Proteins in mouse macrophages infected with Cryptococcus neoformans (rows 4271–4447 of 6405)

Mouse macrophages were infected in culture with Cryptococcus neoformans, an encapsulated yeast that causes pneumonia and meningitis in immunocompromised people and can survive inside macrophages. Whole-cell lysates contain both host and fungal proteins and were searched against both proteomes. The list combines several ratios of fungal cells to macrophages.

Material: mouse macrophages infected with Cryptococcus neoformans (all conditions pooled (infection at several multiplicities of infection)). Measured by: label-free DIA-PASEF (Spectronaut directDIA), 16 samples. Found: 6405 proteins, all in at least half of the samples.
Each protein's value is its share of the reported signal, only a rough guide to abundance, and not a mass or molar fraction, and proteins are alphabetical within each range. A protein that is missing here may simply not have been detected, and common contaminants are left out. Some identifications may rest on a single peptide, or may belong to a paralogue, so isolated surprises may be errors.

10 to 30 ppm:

| symbol | accession | protein | organism |
| --- | --- | --- | --- |
| Abhd10 | Q6PE15 | Palmitoyl-protein thioesterase ABHD10, mitochondrial | Mus musculus |
| Add3 | Q9QYB5 | Gamma-adducin | Mus musculus |
| Aldh1b1 | Q9CZS1 | Aldehyde dehydrogenase X, mitochondrial | Mus musculus |
| Ankrd39 | Q9D2X0 | Ankyrin repeat domain-containing protein 39 | Mus musculus |
| Arfrp1 | Q8BXL7 | ADP-ribosylation factor-related protein 1 | Mus musculus |
| Arid2 | E9Q7E2 | AT-rich interactive domain-containing protein 2 | Mus musculus |
| Ascc1 | Q9D8Z1 | Activating signal cointegrator 1 complex subunit 1 | Mus musculus |
| Asf1b | Q9DAP7 | Histone chaperone ASF1B | Mus musculus |
| ATG2 | P0CM30 | Autophagy-related protein 2 | Cryptococcus neoformans |
| Atg5 | Q99J83 | Autophagy protein 5 | Mus musculus |
| Atp5if1 | O35143 | ATPase inhibitor, mitochondrial | Mus musculus |
| Atrip | Q8BMG1 | ATR-interacting protein | Mus musculus |
| Cblb | Q3TTA7 | E3 ubiquitin-protein ligase CBL-B | Mus musculus |
| Cerk | Q8K4Q7 | Ceramide kinase | Mus musculus |
| Clk3 | O35492 | Dual specificity protein kinase CLK3 | Mus musculus |
| CNA03880 | Q5KP80 | Secondary thiamine-phosphate synthase enzyme | Cryptococcus neoformans |
| CNA06790 | Q5KNE3 | Purine nucleotide biosynthesis-related protein, putative | Cryptococcus neoformans |
| CNB01880 | Q5KMF6 | Valine--tRNA ligase, mitochondrial | Cryptococcus neoformans |
| CNB05140 | Q5KLI4 | ATPase, putative | Cryptococcus neoformans |
| CNC00830 | Q5KL42 | T-complex protein 1 subunit alpha | Cryptococcus neoformans |
| CNC01110 | Q5KL15 | Template-activating factor I | Cryptococcus neoformans |
| CNC01680 | Q5KKV8 | Dynamin protein dnm1, putative | Cryptococcus neoformans |
| CNC03110 | Q5KKG2 | Inositol-1-monophosphatase | Cryptococcus neoformans |
| CNC03730 | Q5KKA2 | Short-chain dehydrogenase | Cryptococcus neoformans |
| CND01120 | Q5KJ03 | Fatty acid beta-oxidation-related protein, putative | Cryptococcus neoformans |
| CND03040 | Q5KIG6 | DNA-directed RNA polymerases I and III subunit RPAC1 | Cryptococcus neoformans |
| CND03070 | Q5KIG3 | Cytoplasm protein, putative | Cryptococcus neoformans |
| CNE04050 | Q5KGD0 | Iron-sulfur assembly protein 1 | Cryptococcus neoformans |
| CNF01530 | Q5KFJ5 | tRNA binding protein, putative | Cryptococcus neoformans |
| CNF02150 | Q5KFD2 | Ribosomal protein P2, putative | Cryptococcus neoformans |
| CNG03130 | Q5KDQ7 | Elongation factor Tu | Cryptococcus neoformans |
| CNG03990 | Q5KDH3 | assimilatory sulfite reductase (NADPH) | Cryptococcus neoformans |
| CNH03610 | Q5KD80 | Proteasome subunit alpha type | Cryptococcus neoformans |
| CNI01460 | Q5KBT6 | Splicing factor, putative | Cryptococcus neoformans |
| CNI01470 | Q5KBT5 | Vesicular-fusion protein, putative | Cryptococcus neoformans |
| CNK01360 | Q5K9N4 | Mitochondrial ribosomal protein s24, putative | Cryptococcus neoformans |
| CNL04900 | Q5K8Q0 | HMG box domain-containing protein | Cryptococcus neoformans |
| CNL05140 | Q5K8M4 | CBS and PB1 domain-containing protein | Cryptococcus neoformans |
| CNL06620 | Q5K881 | Expressed protein | Cryptococcus neoformans |
| CNM01120 | Q5K7V8 | Chaperone regulator, putative | Cryptococcus neoformans |
| CNM01400 | Q5K7S8 | Zinc finger CHCC-type domain-containing protein | Cryptococcus neoformans |
| CNM01550 | Q5K7R3 | 26S proteasome regulatory subunit 6A | Cryptococcus neoformans |
| Cog6 | Q8R3I3 | Conserved oligomeric Golgi complex subunit 6 | Mus musculus |
| Commd6 | Q3V4B5 | COMM domain-containing protein 6 | Mus musculus |
| Cpne8 | Q9DC53 | Copine-8 | Mus musculus |
| Cpt1a | P97742 | Carnitine O-palmitoyltransferase 1, liver isoform | Mus musculus |
| Crlf3 | Q9Z2L7 | Cytokine receptor-like factor 3 | Mus musculus |
| Crtc1 | Q68ED7 | CREB-regulated transcription coactivator 1 | Mus musculus |
| Ctnnb1 | Q02248 | Catenin beta-1 | Mus musculus |
| Cwc25 | Q9DBF7 | Pre-mRNA-splicing factor CWC25 homolog | Mus musculus |
| Cwf19l2 | Q8BG79 | CWF19-like protein 2 | Mus musculus |
| Dalrd3 | Q6PJN8 | DALR anticodon-binding domain-containing protein 3 | Mus musculus |
| Ddx55 | Q6ZPL9 | ATP-dependent RNA helicase DDX55 | Mus musculus |
| Dffa | O54786 | DNA fragmentation factor subunit alpha | Mus musculus |
| Dnajb4 | Q9D832 | DnaJ homolog subfamily B member 4 | Mus musculus |
| Dpp9 | Q8BVG4 | Dipeptidyl peptidase 9 | Mus musculus |
| Dtnbp1 | Q91WZ8 | Dysbindin | Mus musculus |
| Eepd1 | Q3TGW2 | Endonuclease/exonuclease/phosphatase family domain-containing protein 1 | Mus musculus |
| Ehbp1l1 | Q99MS7 | EH domain-binding protein 1-like protein 1 | Mus musculus |
| Eif4e3 | Q9DBB5 | Eukaryotic translation initiation factor 4E type 3 | Mus musculus |
| Epb41l3 | Q9WV92 | Band 4.1-like protein 3 | Mus musculus |
| Erg28 | Q9ERY9 | Ergosterol biosynthetic protein 28 homolog | Mus musculus |
| Fabp3 | P11404 | Fatty acid-binding protein, heart | Mus musculus |
| Fahd2a | Q3TC72 | Oxaloacetate tautomerase Fahd2a, mitochondrial | Mus musculus |
| Fam114a2 | Q8VE88 | Protein FAM114A2 | Mus musculus |
| Fam168a | Q8BGZ2 | Protein FAM168A | Mus musculus |
| Fam168b | Q80XQ8 | Myelin-associated neurite-outgrowth inhibitor | Mus musculus |
| Fam3a | Q9D8T0 | Protein FAM3A | Mus musculus |
| Fam76b | Q80XP8 | Protein FAM76B | Mus musculus |
| Fdft1 | P53798 | Squalene synthase | Mus musculus |
| Fkbp15 | Q6P9Q6 | FK506-binding protein 15 | Mus musculus |
| Foxk1 | P42128 | Forkhead box protein K1 | Mus musculus |
| Gda | Q9R111 | Guanine deaminase | Mus musculus |
| Gdap2 | Q9DBL2 | Ganglioside-induced differentiation-associated protein 2 | Mus musculus |
| Gid4 | Q9CPY6 | Glucose-induced degradation protein 4 homolog | Mus musculus |
| Glmn | Q8BZM1 | Glomulin | Mus musculus |
| Gnpda2 | Q9CRC9 | Glucosamine-6-phosphate deaminase 2 | Mus musculus |
| Golga4 | Q91VW5 | Golgin subfamily A member 4 | Mus musculus |
| Gpatch1 | Q9DBM1 | G patch domain-containing protein 1 | Mus musculus |
| Gps2 | Q921N8 | G protein pathway suppressor 2 | Mus musculus |
| H1-0 | P10922 | Histone H1.0 | Mus musculus |
| Haus1 | Q8BHX1 | HAUS augmin-like complex subunit 1 | Mus musculus |
| Haus4 | Q8BFT2 | HAUS augmin-like complex subunit 4 | Mus musculus |
| Hdac11 | Q91WA3 | Histone deacetylase 11 | Mus musculus |
| Hdac3 | O88895 | Histone deacetylase 3 | Mus musculus |
| Hectd3 | Q3U487 | E3 ubiquitin-protein ligase HECTD3 | Mus musculus |
| Hmmr | Q00547 | Hyaluronan mediated motility receptor | Mus musculus |
| Hsdl2 | Q2TPA8 | Hydroxysteroid dehydrogenase-like protein 2 | Mus musculus |
| Iscu | Q9D7P6 | Iron-sulfur cluster assembly enzyme ISCU | Mus musculus |
| Jmjd1c | Q69ZK6 | Probable JmjC domain-containing histone demethylation protein 2C | Mus musculus |
| Kcnma1 | Q08460 | Calcium-activated potassium channel subunit alpha-1 | Mus musculus |
| Lemd2 | Q6DVA0 | LEM domain-containing protein 2 | Mus musculus |
| Madd | Q80U28 | MAP kinase-activating death domain protein | Mus musculus |
| Malt1 | Q2TBA3 | Mucosa-associated lymphoid tissue lymphoma translocation protein 1 homolog | Mus musculus |
| MAN1 | Q9HFU4 | Mannose-6-phosphate isomerase | Cryptococcus neoformans |
| Man2b2 | O54782 | Epididymis-specific alpha-mannosidase | Mus musculus |
| Map4k5 | Q8BPM2 | Mitogen-activated protein kinase kinase kinase kinase 5 | Mus musculus |
| Mark2 | Q05512 | Serine/threonine-protein kinase MARK2 | Mus musculus |
| Mblac1 | Q8BWY4 | Metallo-beta-lactamase domain-containing protein 1 | Mus musculus |
| Mcm10 | Q0VBD2 | Protein MCM10 homolog | Mus musculus |
| Mcm3ap | Q9WUU9 | Germinal-center associated nuclear protein | Mus musculus |
| Med6 | Q921D4 | Mediator of RNA polymerase II transcription subunit 6 | Mus musculus |
| Mettl3 | Q8C3P7 | N(6)-adenosine-methyltransferase catalytic subunit METTL3 | Mus musculus |
| Mrfap1 | Q9CQL7 | MORF4 family-associated protein 1 | Mus musculus |
| Mrpl49 | Q9CQ40 | Large ribosomal subunit protein mL49 | Mus musculus |
| Mrps18a | Q99N85 | Large ribosomal subunit protein mL66 | Mus musculus |
| Mta3 | Q924K8 | Metastasis-associated protein MTA3 | Mus musculus |
| Naxd | Q9CZ42 | ATP-dependent (S)-NAD(P)H-hydrate dehydratase | Mus musculus |
| Ncapg2 | Q6DFV1 | Condensin-2 complex subunit G2 | Mus musculus |
| Ndufaf7 | Q9CWG8 | Protein arginine methyltransferase NDUFAF7, mitochondrial | Mus musculus |
| Nkrf | Q8BY02 | NF-kappa-B-repressing factor | Mus musculus |
| Nme3 | Q9WV85 | Nucleoside diphosphate kinase 3 | Mus musculus |
| Npl | Q9DCJ9 | N-acetylneuraminate lyase | Mus musculus |
| Nsd2 | Q8BVE8 | Histone-lysine N-methyltransferase NSD2 | Mus musculus |
| Nsun4 | Q9CZ57 | 5-cytosine rRNA methyltransferase NSUN4 | Mus musculus |
| Nsun6 | Q7TS68 | tRNA (cytosine(72)-C(5))-methyltransferase NSUN6 | Mus musculus |
| Nup42 | Q8CIC2 | Nucleoporin NUP42 | Mus musculus |
| Pacs1 | Q8K212 | Phosphofurin acidic cluster sorting protein 1 | Mus musculus |
| Parp9 | Q8CAS9 | Protein mono-ADP-ribosyltransferase PARP9 | Mus musculus |
| Pdss1 | Q33DR2 | All trans-polyprenyl-diphosphate synthase PDSS1 | Mus musculus |
| Pgap1 | Q3UUQ7 | GPI inositol-deacylase | Mus musculus |
| Pgm2l1 | Q8CAA7 | Glucose 1,6-bisphosphate synthase | Mus musculus |
| Phyh | O35386 | Phytanoyl-CoA dioxygenase, peroxisomal | Mus musculus |
| Pi4kb | Q8BKC8 | Phosphatidylinositol 4-kinase beta | Mus musculus |
| Pimreg | Q8BFY7 | Protein PIMREG | Mus musculus |
| Pip5k1c | O70161 | Phosphatidylinositol 4-phosphate 5-kinase type-1 gamma | Mus musculus |
| Pmm1 | O35621 | Phosphomannomutase 1 | Mus musculus |
| Pogz | Q8BZH4 | Pogo transposable element with ZNF domain | Mus musculus |
| Polb | Q8K409 | DNA polymerase beta | Mus musculus |
| Pphln1 | Q8K2H1 | Periphilin-1 | Mus musculus |
| Ppp1r35 | Q9D8C8 | Protein phosphatase 1 regulatory subunit 35 | Mus musculus |
| Ppp4r3b | Q922R5 | Serine/threonine-protein phosphatase 4 regulatory subunit 3B | Mus musculus |
| Proser1 | Q5PRE5 | Proline and serine-rich protein 1 | Mus musculus |
| Psd4 | Q8BLR5 | PH and SEC7 domain-containing protein 4 | Mus musculus |
| Pten | O08586 | Phosphatidylinositol 3,4,5-trisphosphate 3-phosphatase and dual-specificity protein phosphatase PTEN | Mus musculus |
| Qrich1 | Q3UA37 | Transcriptional regulator QRICH1 | Mus musculus |
| Ralb | Q9JIW9 | Ras-related protein Ral-B | Mus musculus |
| Rbsn | Q80Y56 | Rabenosyn-5 | Mus musculus |
| Rdh10 | Q8VCH7 | Retinol dehydrogenase 10 | Mus musculus |
| Rnf220 | Q6PDX6 | E3 ubiquitin-protein ligase Rnf220 | Mus musculus |
| Rsl24d1 | Q99L28 | Probable ribosome biogenesis protein RLP24 | Mus musculus |
| Scfd2 | Q8BTY8 | Sec1 family domain-containing protein 2 | Mus musculus |
| Sel1l | Q9Z2G6 | Protein sel-1 homolog 1 | Mus musculus |
| Senp1 | P59110 | Sentrin-specific protease 1 | Mus musculus |
| Septin6 | Q9R1T4 | Septin-6 | Mus musculus |
| Setd1a | E9PYH6 | Histone-lysine N-methyltransferase SETD1A | Mus musculus |
| Setd6 | Q9CWY3 | N-lysine methyltransferase SETD6 | Mus musculus |
| Setdb1 | O88974 | Histone-lysine N-methyltransferase SETDB1 | Mus musculus |
| Sfswap | Q3USH5 | Splicing factor, suppressor of white-apricot homolog | Mus musculus |
| Shcbp1 | Q9Z179 | SHC SH2 domain-binding protein 1 | Mus musculus |
| Slc12a9 | Q99MR3 | Solute carrier family 12 member 9 | Mus musculus |
| Slc16a10 | Q3U9N9 | Monocarboxylate transporter 10 | Mus musculus |
| Slc27a4 | Q91VE0 | Long-chain fatty acid transport protein 4 | Mus musculus |
| Slc29a1 | Q9JIM1 | Equilibrative nucleoside transporter 1 | Mus musculus |
| Slc44a2 | Q8BY89 | Choline transporter-like protein 2 | Mus musculus |
| Slc9a8 | Q8R4D1 | Sodium/hydrogen exchanger 8 | Mus musculus |
| Smyd2 | Q8R5A0 | N-lysine methyltransferase SMYD2 | Mus musculus |
| Spdl1 | Q923A2 | Protein Spindly | Mus musculus |
| Stau2 | Q8CJ67 | Double-stranded RNA-binding protein Staufen homolog 2 | Mus musculus |
| Suv39h2 | Q9EQQ0 | Histone-lysine N-methyltransferase SUV39H2 | Mus musculus |
| Tbc1d13 | Q8R3D1 | TBC1 domain family member 13 | Mus musculus |
| Tbk1 | Q9WUN2 | Serine/threonine-protein kinase TBK1 | Mus musculus |
| Tgm2 | P21981 | Protein-glutamine gamma-glutamyltransferase 2 | Mus musculus |
| Trappc5 | Q9CQA1 | Trafficking protein particle complex subunit 5 | Mus musculus |
| Ttc27 | Q8CD92 | Tetratricopeptide repeat protein 27 | Mus musculus |
| Tvp23b | Q9D8T4 | Golgi apparatus membrane protein TVP23 homolog B | Mus musculus |
| Ubac1 | Q8VDI7 | Ubiquitin-associated domain-containing protein 1 | Mus musculus |
| Ube2q2 | Q8K2Z8 | Ubiquitin-conjugating enzyme E2 Q2 | Mus musculus |
| Use1 | Q9CQ56 | Vesicle transport protein USE1 | Mus musculus |
| Vamp7 | P70280 | Vesicle-associated membrane protein 7 | Mus musculus |
| Vps53 | Q8CCB4 | Vacuolar protein sorting-associated protein 53 homolog | Mus musculus |
| Wdr41 | Q3UDP0 | WD repeat-containing protein 41 | Mus musculus |
| Wdr45b | Q9CR39 | WD repeat domain phosphoinositide-interacting protein 3 | Mus musculus |
| Ythdc2 | B2RR83 | 3'-5' RNA helicase YTHDC2 | Mus musculus |
| Zcchc4 | Q8BKW4 | rRNA N(6)-adenosine-methyltransferase ZCCHC4 | Mus musculus |
| Znf281 | Q99LI5 | Zinc finger protein 281 | Mus musculus |
| Znhit2 | Q9QY66 | Zinc finger HIT domain-containing protein 2 | Mus musculus |